== ZC3H18, Zinc finger CCCH domain-containing protein 18, Homo sapiens (entries 1 to 251 of 753) ==

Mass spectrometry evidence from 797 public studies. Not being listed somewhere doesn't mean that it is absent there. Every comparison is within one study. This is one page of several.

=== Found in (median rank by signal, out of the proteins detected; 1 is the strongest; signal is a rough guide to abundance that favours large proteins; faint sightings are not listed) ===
* 451Lu cells; #320 of 4000 (1 study)
* iPSC-derived retinal pigment epithelium; #590 of 7600 (1 study)
* RCC4 cells; #570 of 6300 (1 study)
* embryoid bodies; #620 of 7200 (1 study)
* tumor; #600 of 6200 (1 study)
* iPSC-derived neural cells; #700 of 8300 (1 study)
* MAST109 cells; #740 of 8700 (1 study)
* KBM-7 cells; #710 of 7500 (1 study)
* Mast97 cells; #800 of 8700 (1 study)
* BT-20 cells; #800 of 8100 (1 study)
* JJN-3 cells; #820 of 8400 (1 study)
* 1BR3-hTERT cells; #820 of 7400 (1 study)
* KCNR cells; #930 of 8700 (1 study)
* TIG-3 cells; #820 of 6700 (1 study)
* K029A cells; #820 of 6600 (1 study)
* CHME3 cells; #620 of 3800 (1 study)
* T-ALL cells; #910 of 7500 (1 study)
* Huh7 cells (Homo sapiens with SARS coronavirus); #870 of 6500 (1 study)
* NALM-6 cells; #1000 of 8100 (1 study)
* Huh7 cells (Homo sapiens with MERS coronavirus); #940 of 6900 (1 study)
* colorectal cancer organoids; #930 of 6200 (1 study)
* iPSC-derived neuronal cells; #1100 of 7600 (1 study)
* proximal tubular epithelial cells; #1000 of 6400 (1 study)
* LM2 cells; #1100 of 7400 (1 study)
* breast; #1000 of 5900 (1 study)
* HaCaT cells (Homo sapiens with Human alphaherpesvirus 1); #1000 of 5800 (1 study)
* MCF7 and T47D cells; #1200 of 7400 (1 study)
* SEM cells; #1200 of 8100 (1 study)
* embryonic stem cells; #1200 of 7100 (6 studies, 780 to 3500)
* GP2d cells; #1100 of 6200 (1 study)
* fibroblasts (Homo sapiens with Murine respirovirus); #1200 of 7300 (1 study)
* N/TERT-1 keratinocytes; #1200 of 6900 (1 study)
* SQ20B cells; #830 of 3200 (1 study)
* ES-2 cells; #1000 of 4800 (1 study)
* IGROV1 cells; #1100 of 5200 (1 study)
* 293T cells (Homo sapiens with Severe acute respiratory syndrome coronavirus 2); #1300 of 7600 (1 study)
* acute myeloid leukemia cells; #1000 of 4300 (1 study)
* U1 cells (Homo sapiens with Human immunodeficiency virus 1); #1200 of 6400 (1 study)
* HLE-B3 cells; #1100 of 4600 (1 study)
* SW1990 cells; #1300 of 7000 (1 study)
* umbilical vein endothelial cells; #970 of 3900 (2 studies, 920 to 1000)
* ovarian clear cell carcinoma cells; #1200 of 6100 (1 study)
* NCI-H929 cells; #1400 of 8500 (1 study)
* ARPE-19 cells; #1400 of 8300 (1 study)
* RC-K8 cells; #1400 of 7800 (1 study)
* OCI-Ly1 cells; #1400 of 7900 (1 study)
* T2 cells; #1100 of 4700 (1 study)
* DAOY cells; #1300 of 7000 (1 study)
* RMG-1 cells; #830 of 2500 (1 study)
* kidney tubular epithelial cells; #1600 of 9200 (1 study)
* A673 cells; #1300 of 5900 (2 studies, 530 to 2000)
* A431 cells; #1500 of 8000 (2 studies, 1100 to 1900)
* GSC456 glioblastoma stem cells; #1400 of 7000 (1 study)
* EBC-1 cells; #1200 of 5000 (2 studies)
* pancreatic neuroendocrine neoplasm; #1400 of 7000 (1 study)
* A-498 cells; #1500 of 7400 (1 study)
* A549 cells (Homo sapiens with Severe acute respiratory syndrome coronavirus 2); #1300 of 6000 (2 studies, 960 to 1700)
* BeWo b30 cells; #1100 of 4000 (1 study)
* CD34+ hematopoietic stem/progenitor cells; #1400 of 7000 (1 study)
* Calu-3 cells; #1500 of 7400 (2 studies, 1100 to 1900)
* NCI-H292 cells; #1300 of 6000 (1 study)
* NBL-S cells; #1100 of 3900 (1 study)
* synovial fibroblasts; #820 of 2200 (1 study)
* HEK293T cells (Homo sapiens with Severe acute respiratory syndrome coronavirus 2); #1300 of 5200 (1 study)
* Hs 578T cells; #1300 of 5600 (2 studies, 1100 to 1600)
* LNCaP AI cells; #1400 of 6700 (1 study)
* MEL202 R625G-DEG cells; #1600 of 7900 (1 study)
* Calu-3 cells (Homo sapiens with Severe acute respiratory syndrome coronavirus 2); #1500 of 7400 (3 studies, 1300 to 1900)
* Panc 10.05 cells; #1300 of 5500 (1 study)
* A549-hACE2 cells (Homo sapiens with Severe acute respiratory syndrome coronavirus 2); #1500 of 6700 (1 study)
* urothelial cells; #1600 of 7500 (1 study)
* pericytes (Homo sapiens with Severe acute respiratory syndrome coronavirus 2); #1500 of 6500 (1 study)
* JSQ-3 cells; #1000 of 3300 (1 study)
* BLM cells; #1600 of 7700 (1 study)
* iPSC-derived cardioids; #1200 of 4600 (1 study)
* KYSE-270 cells; #1700 of 8300 (1 study)
* CD4+ T cells; #1600 of 7700 (3 studies, 1500 to 2600)
* lymphoma cell lines; #1800 of 9100 (1 study)
* gastric cancer cell lines; #1600 of 7500 (1 study)
* A549-hACE2 cells; #1500 of 6700 (1 study)
* CaOV3 cells; #1300 of 5000 (1 study)
* RKO cells; #1500 of 5900 (7 studies, 370 to 3100)
* testis; #1400 of 5700 (1 study)
* SF188 cells; #1000 of 2800 (1 study)
* Huh7 cells (Homo sapiens with Severe acute respiratory syndrome coronavirus 2); #1500 of 5900 (2 studies, 1200 to 1800)
* telencephalic organoids; #1500 of 5900 (1 study)
* urothelial cells (Homo sapiens with BK polyomavirus); #1700 of 7500 (1 study)
* fibroblasts (Homo sapiens with Human betaherpesvirus 5); #1600 of 6900 (1 study)
* pericytes (Homo sapiens with Human immunodeficiency virus 1 with Severe acute respiratory syndrome coronavirus 2); #1600 of 6500 (1 study)
* mesenchymal stem cells; #1700 of 6900 (2 studies, 1100 to 2200)
* KURAMOCHI cells; #1400 of 5100 (1 study)
* cultured cancer cells; #1800 of 8300 (1 study)
* H1299 cells; #1700 of 7500 (2 studies, 300 to 3200)
* NCI-H1568 cells; #1700 of 7200 (1 study)
* midbrain organoids; #1600 of 6300 (1 study)
* K562 cells; #1600 of 6200 (20 studies, middle half 1300 to 2000)
* OVSAHO cells; #1400 of 5000 (1 study)
* neuroblastoma cells; #1100 of 2700 (2 studies, 830 to 1300)
* monocyte-derived mature dendritic cells (Homo sapiens with Human alphaherpesvirus 1); #1300 of 3900 (1 study)
* renal proximal tubular epithelial cells; #1800 of 7500 (1 study)
* H1975 cells; #1100 of 3000 (1 study)
* SK-N-SH cells; #1200 of 3300 (1 study)
* U-87 MG cells; #1800 of 7400 (3 studies, 1700 to 5100)
* WM239A cells; #1700 of 7200 (1 study)
* neural progenitor cells; #1800 of 7300 (3 studies, 1700 to 2200)
* MCF7-TR cells; #730 of 1300 (1 study)
* neurons; #1600 of 5800 (1 study)
* Caco-2 cells (Homo sapiens with Severe acute respiratory syndrome coronavirus 2); #1500 of 5100 (4 studies, 1300 to 2000)
* double-positive cells; #1600 of 5800 (1 study)
* MOLT-4 cells; #1600 of 5600 (2 studies, 1500 to 1700)
* OV231 cells; #1800 of 7200 (1 study)
* HCCLM3 cells; #1600 of 5800 (1 study)
* SK-N-SH cells (Homo sapiens with Severe acute respiratory syndrome coronavirus 2); #1500 of 4600 (1 study)
* NT2-D1 cells; #1500 of 4800 (1 study)
* HK-2 cells (Homo sapiens with Severe acute respiratory syndrome coronavirus 2); #1400 of 4300 (1 study)
* 1411H cells; #980 of 2100 (1 study)
* SK-OV-3 cells; #1400 of 4400 (4 studies, 1200 to 3100)
* cervical squamous cell carcinoma cells; #1700 of 6300 (1 study)
* foreskin fibroblasts; #1800 of 7200 (1 study)
* fibroblasts (Homo sapiens with human cytomegalovirus); #1800 of 6600 (1 study)
* SU.86.86 cells; #1900 of 7900 (1 study)
* JeKo-1 cells; #1600 of 5500 (1 study)
* renal proximal tubular epithelial cells (Homo sapiens with BK polyomavirus); #1900 of 7500 (1 study)
* U937 cells; #1600 of 5400 (6 studies, 840 to 2400)
* HUVEC-CS cells; #1700 of 5900 (1 study)
* Merkel cell carcinoma xenograft tumor (Homo sapiens with Mus musculus); #2300 of 11000 (1 study)
* AMO-1 cells; #1400 of 3900 (2 studies, 830 to 1900)
* OE33 cells; #1500 of 4600 (2 studies, 1400 to 1500)
* LP-1 cells; #2000 of 8100 (1 study)
* ERα-CALUX cells; #1500 of 4700 (1 study)
* MD55A3 cells; #1900 of 7700 (1 study)
* AsPC-1 cells; #1800 of 6700 (1 study)
* HFFF-TERT fibroblasts (Homo sapiens with Human betaherpesvirus 5); #1900 of 7000 (2 studies, 1200 to 2500)
* intermediate monocytes; #1400 of 4100 (1 study)
* OCI-AML2 cells; #1600 of 5200 (2 studies, 1300 to 2000)
* AC16 cells (Homo sapiens with Severe acute respiratory syndrome coronavirus 2); #1500 of 4400 (1 study)
* KMS-34 cells; #1500 of 4700 (1 study)
* nasal epithelium ALI culture (Homo sapiens with Severe acute respiratory syndrome coronavirus 2); #1500 of 4300 (1 study)
* MDA-MB-435 cells; #1000 of 2000 (1 study)
* memory T cells; #1700 of 5500 (1 study)
* BT40 cells; #1500 of 4600 (1 study)
* nasal epithelium ALI culture; #1500 of 4300 (1 study)
* peripheral blood mononuclear cells; #1800 of 6100 (4 studies, 1100 to 3200)
* CD8+ CAR-T cells; #1800 of 6400 (1 study)
* Ishikawa cells; #1900 of 6800 (1 study)
* osteosarcoma cells; #1900 of 7100 (1 study)
* SK-N-SH cells (Homo sapiens with Japanese encephalitis virus); #1300 of 3200 (1 study)
* DKFZ-BT40 cells; #1700 of 5600 (1 study)
* NLF cells; #1400 of 3600 (1 study)
* HEK293 cells; #1900 of 6700 (38 studies, middle half 1700 to 2700)
* iPSC-derived astrocytes (Homo sapiens with JC polyomavirus); #2000 of 7600 (1 study)
* brainstem organoids; #1300 of 3000 (1 study)
* NCI-H1975 cells; #1700 of 5500 (2 studies, 1700 to 1800)
* BT-549 cells; #1800 of 5900 (4 studies, 1400 to 2900)
* HAP1 cells; #2000 of 7100 (11 studies, middle half 1300 to 2500)
* 293T cells; #1700 of 5400 (2 studies, 1400 to 2000)
* RS4;11 cells; #1800 of 5800 (1 study)
* SK-N-SH cells (Homo sapiens with West Nile virus); #1300 of 3200 (1 study)
* hTERT RPE-1 cells; #2100 of 7800 (2 studies, 1200 to 3000)
* naive T cells; #1700 of 5400 (1 study)
* RH36 cells; #1500 of 4300 (1 study)
* cancer cell lines; #2000 of 6900 (2 studies, 1300 to 2700)
* bone marrow plasma cells; #1800 of 5900 (1 study)
* giant cell tumor of bone cells; #2000 of 7000 (1 study)
* monocyte-derived mature dendritic cells; #1500 of 3900 (1 study)
* TT cells; #2200 of 8100 (1 study)
* PL-21 cells; #1800 of 5700 (1 study)
* prostate cancer cells; #2200 of 8400 (2 studies, 1500 to 2900)
* H1688 cells; #1100 of 2200 (1 study)
* A2780 cells; #1900 of 6100 (4 studies, 860 to 2900)
* MIA PaCa-2 cells; #1900 of 6100 (8 studies, middle half 1200 to 2200)
* SK-N-BE(2) cells (Homo sapiens with Human alphaherpesvirus 3); #1800 of 5600 (1 study)
* liver sinusoidal endothelial cells; #2000 of 6800 (1 study)
* MDA-MB-468 cells; #1900 of 6200 (4 studies, 930 to 3200)
* 22Rv1 cells; #1800 of 5200 (7 studies, 1400 to 4400)
* pericytes; #2000 of 6500 (1 study)
* monocytes; #1500 of 3900 (1 study)
* PC-3 cells; #2100 of 7500 (5 studies, 1900 to 4700)
* HT-29 cells; #2000 of 6800 (5 studies, 390 to 4500)
* cultured breast cell line; #2100 of 6900 (1 study)
* SH-SY5Y cells; #2200 of 7500 (13 studies, middle half 1300 to 2400)
* trophectoderm-like cells; #2300 of 8600 (1 study)
* ML-2 cells; #1900 of 5800 (1 study)
* SKM-1 cells; #1900 of 6000 (1 study)
* OPM-2 cells; #2300 of 8100 (1 study)
* tonsil; #1800 of 5000 (1 study)
* SK-MEL-147 cells; #2200 of 8000 (1 study)
* MCF-7 cells; #1900 of 5900 (23 studies, middle half 1200 to 2300)
* thymus; #1400 of 3100 (1 study)
* OCI-AML3 cells; #1700 of 4300 (3 studies, 1400 to 2100)
* low-grade serous ovarian cancer cells; #1500 of 3400 (1 study)
* HFFF-TERT fibroblasts; #2100 of 6900 (2 studies, 1200 to 3000)
* Hep3B2.1-7 cells; #2100 of 6600 (1 study)
* SNU-C5 cells (Homo sapiens with Escherichia coli); #2500 of 9100 (1 study)
* HaCaT cells; #2200 of 7100 (4 studies, 990 to 3900)
* SNU-423 cells; #2100 of 6600 (1 study)
* HT-1080 cells; #2000 of 6200 (4 studies, 1200 to 2700)
* HFFF-TERT fibroblasts (Homo sapiens with Vaccinia virus); #2200 of 6900 (2 studies, 1200 to 3100)
* HEK293T cells; #1900 of 5500 (33 studies, middle half 1300 to 2700)
* AML cells; #2000 of 6000 (3 studies, 2000 to 2600)
* iPSC-derived cardiac cells; #2200 of 6800 (1 study)
* pancreatic cancer cells; #2100 of 6300 (3 studies, 1700 to 4000)
* SET-2 cells; #2000 of 5900 (1 study)
* MO3.13 cells; #1100 of 1700 (2 studies)
* KM12L4a cells; #2000 of 5600 (1 study)
* SNU-C5 cells; #2400 of 8000 (1 study)
* LN-18 cells; #1300 of 2300 (1 study)
* KM12 cells; #2000 of 5500 (2 studies, 920 to 3100)
* HEL cells; #2000 of 5500 (1 study)
* NIH:OVCAR-3 cells; #1900 of 4900 (1 study)
* JHOC-5 cells; #2200 of 6900 (2 studies, 1300 to 3100)
* Caco-2 cells; #2000 of 5200 (5 studies, 1300 to 2300)
* peripheral blood leukocytes; #1700 of 4100 (1 study)
* SIG-M5 cells; #2100 of 5800 (1 study)
* SeAx cells; #1600 of 3500 (1 study)
* neural stem cell spheroids; #1400 of 2600 (1 study)
* HEL92.1.7 cells; #2100 of 5800 (1 study)
* imBMEP-A cells; #1600 of 3500 (1 study)
* KARPAS-45 cells; #1600 of 3400 (1 study)
* choroid plexus organoids; #2200 of 6300 (1 study)
* cerebral organoids; #2100 of 5700 (8 studies, middle half 1800 to 2600)
* KG-1 cells; #2200 of 6000 (1 study)
* HPAC cells; #2200 of 6100 (1 study)
* HFFF2 cells (Homo sapiens with Human betaherpesvirus 5); #2300 of 6800 (1 study)
* BE(2)-C cells; #2400 of 7400 (1 study)
* P12-ICHIKAWA cells; #1600 of 3300 (1 study)
* ACH-3P cells; #1400 of 2600 (1 study)
* THP-1 cells (Homo sapiens with Semliki Forest virus); #2000 of 4900 (1 study)
* stem cell-derived cerebral organoids; #2100 of 5600 (1 study)
* HSMM-C3 cells; #1800 of 4100 (1 study)
* LS174T cells; #1900 of 4700 (2 studies, 1700 to 2200)
* A549 cells; #2300 of 6300 (23 studies, middle half 1100 to 3100)
* SK-MEL-2 cells; #2300 of 6600 (1 study)
* fibroblasts; #2400 of 7300 (3 studies, 1300 to 2800)
* PEO1 cells; #2300 of 6300 (1 study)
* glioblastoma cells; #2400 of 7200 (3 studies, 1200 to 4100)
* OMM2.3 cells; #1600 of 3300 (1 study)
* T-REx-293 cells; #2400 of 7100 (2 studies, 2200 to 2600)
* PSN1 cells; #2700 of 8900 (1 study)
* SD-1 cells; #2200 of 5700 (1 study)
* glioblastoma stem cells; #1400 of 2500 (1 study)
* LM3 cells; #2100 of 5300 (1 study)
* Jurkat cells; #2200 of 5900 (16 studies, middle half 1700 to 2700)
* low-grade serous ovarian carcinoma cell lines; #2100 of 5500 (1 study)
* A549-ACE2 cells (Homo sapiens with Severe acute respiratory syndrome coronavirus 2); #2200 of 5700 (3 studies, 740 to 2500)
* KG-1a cells; #2200 of 6000 (1 study)
* MDA-MB-231 cells; #2200 of 5600 (25 studies, middle half 1600 to 2600)
* HL-60 cells; #2200 of 5700 (3 studies, 2100 to 3100)
* LS180 cells; #3000 of 11000 (1 study)
* THP-1 cells; #2200 of 5900 (13 studies, middle half 1100 to 2500)
* stem cell-derived islets; #2000 of 4700 (1 study)